# PURA Adenylosuccinate synthetase, chloroplastic in Hordeum vulgare

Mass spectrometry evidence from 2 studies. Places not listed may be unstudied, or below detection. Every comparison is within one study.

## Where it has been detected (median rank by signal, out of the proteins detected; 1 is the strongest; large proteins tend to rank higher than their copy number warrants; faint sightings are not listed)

- root  rank 520 of 1900 (1 study)
- root tip  rank 780 of 3900 (1 study)
- shoot  rank 560 of 1800 (1 study)